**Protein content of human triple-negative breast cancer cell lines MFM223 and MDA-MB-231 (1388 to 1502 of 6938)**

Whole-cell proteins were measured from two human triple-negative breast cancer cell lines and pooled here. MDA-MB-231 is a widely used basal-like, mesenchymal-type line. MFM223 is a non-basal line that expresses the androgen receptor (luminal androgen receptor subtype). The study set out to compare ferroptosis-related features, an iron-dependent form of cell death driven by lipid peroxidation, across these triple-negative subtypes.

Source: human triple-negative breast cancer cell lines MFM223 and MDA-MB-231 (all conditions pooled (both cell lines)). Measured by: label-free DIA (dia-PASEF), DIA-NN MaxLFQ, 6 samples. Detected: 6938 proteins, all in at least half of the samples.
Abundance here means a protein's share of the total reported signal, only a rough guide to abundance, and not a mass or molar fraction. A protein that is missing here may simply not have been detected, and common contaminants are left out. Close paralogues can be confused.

{"Gene": "ENAH", "Protein id": "Q8N8S7", "Protein name": "Protein enabled homolog", "Share (ppm)": 99, "Seen in": "6/6"}
{"Gene": "NKIRAS2", "Protein id": "Q9NYR9", "Protein name": "NF-kappa-B inhibitor-interacting Ras-like protein 2", "Share (ppm)": 98, "Seen in": "6/6"}
{"Gene": "CCDC47", "Protein id": "Q96A33", "Protein name": "PAT complex subunit CCDC47", "Share (ppm)": 98, "Seen in": "6/6"}
{"Gene": "PCYOX1", "Protein id": "Q9UHG3", "Protein name": "Prenylcysteine oxidase 1", "Share (ppm)": 98, "Seen in": "6/6"}
{"Gene": "SCARB2", "Protein id": "Q14108", "Protein name": "Lysosome membrane protein 2", "Share (ppm)": 98, "Seen in": "6/6"}
{"Gene": "BTF3L4", "Protein id": "Q96K17", "Protein name": "Transcription factor BTF3 homolog 4", "Share (ppm)": 98, "Seen in": "6/6"}
{"Gene": "DCXR", "Protein id": "Q7Z4W1", "Protein name": "L-xylulose reductase", "Share (ppm)": 98, "Seen in": "6/6"}
{"Gene": "HNRNPF", "Protein id": "P52597", "Protein name": "Heterogeneous nuclear ribonucleoprotein F", "Share (ppm)": 98, "Seen in": "6/6"}
{"Gene": "NUP93", "Protein id": "Q8N1F7", "Protein name": "Nuclear pore complex protein Nup93", "Share (ppm)": 98, "Seen in": "6/6"}
{"Gene": "HCFC1", "Protein id": "P51610", "Protein name": "Host cell factor 1", "Share (ppm)": 98, "Seen in": "6/6"}
{"Gene": "ATP6V1G1", "Protein id": "O75348", "Protein name": "V-type proton ATPase subunit G 1", "Share (ppm)": 98, "Seen in": "6/6"}
{"Gene": "FARSA", "Protein id": "Q9Y285", "Protein name": "Phenylalanine--tRNA ligase alpha subunit", "Share (ppm)": 98, "Seen in": "6/6"}
{"Gene": "ERAP1", "Protein id": "Q9NZ08", "Protein name": "Endoplasmic reticulum aminopeptidase 1", "Share (ppm)": 98, "Seen in": "6/6"}
{"Gene": "GORASP2", "Protein id": "Q9H8Y8", "Protein name": "Golgi reassembly-stacking protein 2", "Share (ppm)": 98, "Seen in": "6/6"}
{"Gene": "SWAP70", "Protein id": "Q9UH65", "Protein name": "Switch-associated protein 70", "Share (ppm)": 97, "Seen in": "6/6"}
{"Gene": "TM9SF4", "Protein id": "Q92544", "Protein name": "Transmembrane 9 superfamily member 4", "Share (ppm)": 97, "Seen in": "6/6"}
{"Gene": "PYCR2", "Protein id": "Q96C36", "Protein name": "Pyrroline-5-carboxylate reductase 2", "Share (ppm)": 97, "Seen in": "6/6"}
{"Gene": "RPS5", "Protein id": "P46782", "Protein name": "Small ribosomal subunit protein uS7", "Share (ppm)": 97, "Seen in": "6/6"}
{"Gene": "AARSD1", "Protein id": "Q9BTE6", "Protein name": "Alanyl-tRNA editing protein Aarsd1", "Share (ppm)": 97, "Seen in": "6/6"}
{"Gene": "ZNF622", "Protein id": "Q969S3", "Protein name": "Cytoplasmic 60S subunit biogenesis factor ZNF622", "Share (ppm)": 97, "Seen in": "6/6"}
{"Gene": "SEC13", "Protein id": "P55735", "Protein name": "Protein SEC13 homolog", "Share (ppm)": 97, "Seen in": "6/6"}
{"Gene": "DNAJB6", "Protein id": "O75190", "Protein name": "DnaJ homolog subfamily B member 6", "Share (ppm)": 97, "Seen in": "6/6"}
{"Gene": "RSU1", "Protein id": "Q15404", "Protein name": "Ras suppressor protein 1", "Share (ppm)": 97, "Seen in": "6/6"}
{"Gene": "TNKS1BP1", "Protein id": "Q9C0C2", "Protein name": "182 kDa tankyrase-1-binding protein", "Share (ppm)": 97, "Seen in": "6/6"}
{"Gene": "GMPPB", "Protein id": "Q9Y5P6", "Protein name": "Mannose-1-phosphate guanylyltransferase catalytic subunit beta", "Share (ppm)": 96, "Seen in": "6/6"}
{"Gene": "COPG2", "Protein id": "Q9UBF2", "Protein name": "Coatomer subunit gamma-2", "Share (ppm)": 96, "Seen in": "6/6"}
{"Gene": "CCAR2", "Protein id": "Q8N163", "Protein name": "Cell cycle and apoptosis regulator protein 2", "Share (ppm)": 96, "Seen in": "6/6"}
{"Gene": "PSMB4", "Protein id": "P28070", "Protein name": "Proteasome subunit beta type-4", "Share (ppm)": 96, "Seen in": "6/6"}
{"Gene": "NPC1", "Protein id": "O15118", "Protein name": "NPC intracellular cholesterol transporter 1", "Share (ppm)": 96, "Seen in": "6/6"}
{"Gene": "PDLIM4", "Protein id": "P50479", "Protein name": "PDZ and LIM domain protein 4", "Share (ppm)": 96, "Seen in": "6/6"}
{"Gene": "UBA6", "Protein id": "A0AVT1", "Protein name": "Ubiquitin-like modifier-activating enzyme 6", "Share (ppm)": 96, "Seen in": "6/6"}
{"Gene": "CLUH", "Protein id": "O75153", "Protein name": "Clustered mitochondria protein homolog", "Share (ppm)": 96, "Seen in": "6/6"}
{"Gene": "FAF1", "Protein id": "Q9UNN5", "Protein name": "FAS-associated factor 1", "Share (ppm)": 96, "Seen in": "6/6"}
{"Gene": "LUC7L", "Protein id": "Q9NQ29", "Protein name": "Putative RNA-binding protein Luc7-like 1", "Share (ppm)": 96, "Seen in": "6/6"}
{"Gene": "CCDC50", "Protein id": "Q8IVM0", "Protein name": "Coiled-coil domain-containing protein 50", "Share (ppm)": 96, "Seen in": "6/6"}
{"Gene": "ASAH1", "Protein id": "Q13510", "Protein name": "Acid ceramidase", "Share (ppm)": 95, "Seen in": "6/6"}
{"Gene": "WDR77", "Protein id": "Q9BQA1", "Protein name": "Methylosome protein WDR77", "Share (ppm)": 95, "Seen in": "6/6"}
{"Gene": "APP", "Protein id": "P05067", "Protein name": "Amyloid-beta precursor protein", "Share (ppm)": 95, "Seen in": "6/6"}
{"Gene": "PES1", "Protein id": "O00541", "Protein name": "Pescadillo homolog", "Share (ppm)": 95, "Seen in": "6/6"}
{"Gene": "STK10", "Protein id": "O94804", "Protein name": "Serine/threonine-protein kinase 10", "Share (ppm)": 95, "Seen in": "6/6"}
{"Gene": "IMPA1", "Protein id": "P29218", "Protein name": "Inositol monophosphatase 1", "Share (ppm)": 95, "Seen in": "6/6"}
{"Gene": "MAP7D1", "Protein id": "Q3KQU3", "Protein name": "MAP7 domain-containing protein 1", "Share (ppm)": 95, "Seen in": "6/6"}
{"Gene": "PRAF2", "Protein id": "O60831", "Protein name": "PRA1 family protein 2", "Share (ppm)": 95, "Seen in": "6/6"}
{"Gene": "RNASEH2A", "Protein id": "O75792", "Protein name": "Ribonuclease H2 subunit A", "Share (ppm)": 95, "Seen in": "6/6"}
{"Gene": "LGALS3", "Protein id": "P17931", "Protein name": "Galectin-3", "Share (ppm)": 95, "Seen in": "3/6"}
{"Gene": "LRATD2", "Protein id": "Q96KN1", "Protein name": "Protein LRATD2", "Share (ppm)": 95, "Seen in": "6/6"}
{"Gene": "TNS3", "Protein id": "Q68CZ2", "Protein name": "Tensin-3", "Share (ppm)": 94, "Seen in": "6/6"}
{"Gene": "ENO2", "Protein id": "P09104", "Protein name": "Gamma-enolase", "Share (ppm)": 94, "Seen in": "6/6"}
{"Gene": "MAP2K2", "Protein id": "P36507", "Protein name": "Dual specificity mitogen-activated protein kinase kinase 2", "Share (ppm)": 94, "Seen in": "6/6"}
{"Gene": "PYM1", "Protein id": "Q9BRP8", "Protein name": "Partner of Y14 and mago", "Share (ppm)": 94, "Seen in": "6/6"}
{"Gene": "EXOSC8", "Protein id": "Q96B26", "Protein name": "Exosome complex component RRP43", "Share (ppm)": 94, "Seen in": "6/6"}
{"Gene": "DDX42", "Protein id": "Q86XP3", "Protein name": "ATP-dependent RNA helicase DDX42", "Share (ppm)": 94, "Seen in": "6/6"}
{"Gene": "RBM39", "Protein id": "Q14498", "Protein name": "RNA-binding protein 39", "Share (ppm)": 94, "Seen in": "6/6"}
{"Gene": "RBM17", "Protein id": "Q96I25", "Protein name": "Splicing factor 45", "Share (ppm)": 94, "Seen in": "6/6"}
{"Gene": "CUL4B", "Protein id": "Q13620", "Protein name": "Cullin-4B", "Share (ppm)": 94, "Seen in": "6/6"}
{"Gene": "RAB3GAP2", "Protein id": "Q9H2M9", "Protein name": "Rab3 GTPase-activating protein non-catalytic subunit", "Share (ppm)": 94, "Seen in": "6/6"}
{"Gene": "DNAJA1", "Protein id": "P31689", "Protein name": "DnaJ homolog subfamily A member 1", "Share (ppm)": 94, "Seen in": "6/6"}
{"Gene": "CRKL", "Protein id": "P46109", "Protein name": "Crk-like protein", "Share (ppm)": 94, "Seen in": "6/6"}
{"Gene": "CKB", "Protein id": "P12277", "Protein name": "Creatine kinase B-type", "Share (ppm)": 94, "Seen in": "3/6"}
{"Gene": "NHP2", "Protein id": "Q9NX24", "Protein name": "H/ACA ribonucleoprotein complex subunit 2", "Share (ppm)": 94, "Seen in": "6/6"}
{"Gene": "TIMM44", "Protein id": "O43615", "Protein name": "Mitochondrial import inner membrane translocase subunit TIM44", "Share (ppm)": 94, "Seen in": "6/6"}
{"Gene": "NSMCE2", "Protein id": "Q96MF7", "Protein name": "E3 SUMO-protein ligase NSE2", "Share (ppm)": 94, "Seen in": "6/6"}
{"Gene": "ERLIN1", "Protein id": "O75477", "Protein name": "Erlin-1", "Share (ppm)": 94, "Seen in": "6/6"}
{"Gene": "DDX39A", "Protein id": "O00148", "Protein name": "ATP-dependent RNA helicase DDX39A", "Share (ppm)": 94, "Seen in": "6/6"}
{"Gene": "CYFIP1", "Protein id": "Q7L576", "Protein name": "Cytoplasmic FMR1-interacting protein 1", "Share (ppm)": 93, "Seen in": "6/6"}
{"Gene": "RFC4", "Protein id": "P35249", "Protein name": "Replication factor C subunit 4", "Share (ppm)": 93, "Seen in": "6/6"}
{"Gene": "AAAS", "Protein id": "Q9NRG9", "Protein name": "Aladin", "Share (ppm)": 93, "Seen in": "6/6"}
{"Gene": "MRPL53", "Protein id": "Q96EL3", "Protein name": "Large ribosomal subunit protein mL53", "Share (ppm)": 93, "Seen in": "6/6"}
{"Gene": "PSMD10", "Protein id": "O75832", "Protein name": "26S proteasome non-ATPase regulatory subunit 10", "Share (ppm)": 93, "Seen in": "6/6"}
{"Gene": "RAP1GDS1", "Protein id": "P52306", "Protein name": "Rap1 GTPase-GDP dissociation stimulator 1", "Share (ppm)": 93, "Seen in": "6/6"}
{"Gene": "LSM6", "Protein id": "P62312", "Protein name": "U6 snRNA-associated Sm-like protein LSm6", "Share (ppm)": 93, "Seen in": "6/6"}
{"Gene": "SUMF2", "Protein id": "Q8NBJ7", "Protein name": "Inactive C-alpha-formylglycine-generating enzyme 2", "Share (ppm)": 93, "Seen in": "6/6"}
{"Gene": "LNPK", "Protein id": "Q9C0E8", "Protein name": "Endoplasmic reticulum junction formation protein lunapark", "Share (ppm)": 93, "Seen in": "6/6"}
{"Gene": "UBQLN2", "Protein id": "Q9UHD9", "Protein name": "Ubiquilin-2", "Share (ppm)": 92, "Seen in": "6/6"}
{"Gene": "SAP30BP", "Protein id": "Q9UHR5", "Protein name": "SAP30-binding protein", "Share (ppm)": 92, "Seen in": "6/6"}
{"Gene": "PSMB8", "Protein id": "P28062", "Protein name": "Proteasome subunit beta type-8", "Share (ppm)": 92, "Seen in": "3/6"}
{"Gene": "EIF2B5", "Protein id": "Q13144", "Protein name": "Translation initiation factor eIF2B subunit epsilon", "Share (ppm)": 92, "Seen in": "6/6"}
{"Gene": "RPS6KB2", "Protein id": "Q9UBS0", "Protein name": "Ribosomal protein S6 kinase beta-2", "Share (ppm)": 92, "Seen in": "6/6"}
{"Gene": "UCHL5", "Protein id": "Q9Y5K5", "Protein name": "Ubiquitin carboxyl-terminal hydrolase isozyme L5", "Share (ppm)": 92, "Seen in": "6/6"}
{"Gene": "MAD2L1", "Protein id": "Q13257", "Protein name": "Mitotic spindle assembly checkpoint protein MAD2A", "Share (ppm)": 92, "Seen in": "6/6"}
{"Gene": "THBS1", "Protein id": "P07996", "Protein name": "Thrombospondin-1", "Share (ppm)": 92, "Seen in": "6/6"}
{"Gene": "SNX6", "Protein id": "Q9UNH7", "Protein name": "Sorting nexin-6", "Share (ppm)": 91, "Seen in": "6/6"}
{"Gene": "USP39", "Protein id": "Q53GS9", "Protein name": "Ubiquitin carboxyl-terminal hydrolase 39", "Share (ppm)": 91, "Seen in": "6/6"}
{"Gene": "SNX2", "Protein id": "O60749", "Protein name": "Sorting nexin-2", "Share (ppm)": 91, "Seen in": "6/6"}
{"Gene": "OSBP", "Protein id": "P22059", "Protein name": "Oxysterol-binding protein 1", "Share (ppm)": 91, "Seen in": "6/6"}
{"Gene": "USP22", "Protein id": "Q9UPT9", "Protein name": "Ubiquitin carboxyl-terminal hydrolase 22", "Share (ppm)": 91, "Seen in": "6/6"}
{"Gene": "MAP1S", "Protein id": "Q66K74", "Protein name": "Microtubule-associated protein 1S", "Share (ppm)": 91, "Seen in": "6/6"}
{"Gene": "MRTO4", "Protein id": "Q9UKD2", "Protein name": "mRNA turnover protein 4 homolog", "Share (ppm)": 91, "Seen in": "6/6"}
{"Gene": "RAD50", "Protein id": "Q92878", "Protein name": "DNA repair protein RAD50", "Share (ppm)": 90, "Seen in": "6/6"}
{"Gene": "ESYT1", "Protein id": "Q9BSJ8", "Protein name": "Extended synaptotagmin-1", "Share (ppm)": 90, "Seen in": "6/6"}
{"Gene": "CZIB", "Protein id": "Q9NWV4", "Protein name": "CXXC motif containing zinc binding protein", "Share (ppm)": 90, "Seen in": "6/6"}
{"Gene": "FLII", "Protein id": "Q13045", "Protein name": "Protein flightless-1 homolog", "Share (ppm)": 90, "Seen in": "6/6"}
{"Gene": "RBM4", "Protein id": "Q9BWF3", "Protein name": "RNA-binding protein 4", "Share (ppm)": 90, "Seen in": "6/6"}
{"Gene": "ATL3", "Protein id": "Q6DD88", "Protein name": "Atlastin-3", "Share (ppm)": 90, "Seen in": "6/6"}
{"Gene": "CD2AP", "Protein id": "Q9Y5K6", "Protein name": "CD2-associated protein", "Share (ppm)": 90, "Seen in": "6/6"}
{"Gene": "PADI2", "Protein id": "Q9Y2J8", "Protein name": "Protein-arginine deiminase type-2", "Share (ppm)": 90, "Seen in": "3/6"}
{"Gene": "DERL1", "Protein id": "Q9BUN8", "Protein name": "Derlin-1", "Share (ppm)": 90, "Seen in": "6/6"}
{"Gene": "AQR", "Protein id": "O60306", "Protein name": "RNA helicase aquarius", "Share (ppm)": 90, "Seen in": "6/6"}
{"Gene": "LAMTOR3", "Protein id": "Q9UHA4", "Protein name": "Ragulator complex protein LAMTOR3", "Share (ppm)": 89, "Seen in": "6/6"}
{"Gene": "PAPSS2", "Protein id": "O95340", "Protein name": "Bifunctional 3'-phosphoadenosine 5'-phosphosulfate synthase 2", "Share (ppm)": 89, "Seen in": "6/6"}
{"Gene": "CKAP5", "Protein id": "Q14008", "Protein name": "Cytoskeleton-associated protein 5", "Share (ppm)": 89, "Seen in": "6/6"}
{"Gene": "ERG28", "Protein id": "Q9UKR5", "Protein name": "Ergosterol biosynthetic protein 28 homolog", "Share (ppm)": 89, "Seen in": "6/6"}
{"Gene": "SLC6A11", "Protein id": "P48066", "Protein name": "Sodium- and chloride-dependent GABA transporter 3", "Share (ppm)": 89, "Seen in": "6/6"}
{"Gene": "TMX2", "Protein id": "Q9Y320", "Protein name": "Thioredoxin-related transmembrane protein 2", "Share (ppm)": 89, "Seen in": "6/6"}
{"Gene": "CUL2", "Protein id": "Q13617", "Protein name": "Cullin-2", "Share (ppm)": 89, "Seen in": "6/6"}
{"Gene": "HTATSF1", "Protein id": "O43719", "Protein name": "17S U2 SnRNP complex component HTATSF1", "Share (ppm)": 89, "Seen in": "6/6"}
{"Gene": "OSBPL3", "Protein id": "Q9H4L5", "Protein name": "Oxysterol-binding protein-related protein 3", "Share (ppm)": 89, "Seen in": "6/6"}
{"Gene": "ACSL4", "Protein id": "O60488", "Protein name": "Long-chain-fatty-acid--CoA ligase 4", "Share (ppm)": 89, "Seen in": "6/6"}
{"Gene": "SPAG9", "Protein id": "O60271", "Protein name": "C-Jun-amino-terminal kinase-interacting protein 4", "Share (ppm)": 89, "Seen in": "6/6"}
{"Gene": "CDC27", "Protein id": "P30260", "Protein name": "Cell division cycle protein 27 homolog", "Share (ppm)": 89, "Seen in": "6/6"}
{"Gene": "SERPINB9", "Protein id": "P50453", "Protein name": "Serpin B9", "Share (ppm)": 89, "Seen in": "3/6"}
{"Gene": "MYDGF", "Protein id": "Q969H8", "Protein name": "Myeloid-derived growth factor", "Share (ppm)": 89, "Seen in": "6/6"}
{"Gene": "NAV3", "Protein id": "Q8IVL0", "Protein name": "Neuron navigator 3", "Share (ppm)": 89, "Seen in": "6/6"}
{"Gene": "MYH10", "Protein id": "P35580", "Protein name": "Myosin-10", "Share (ppm)": 88, "Seen in": "6/6"}
{"Gene": "PRRC2A", "Protein id": "P48634", "Protein name": "Protein PRRC2A", "Share (ppm)": 88, "Seen in": "6/6"}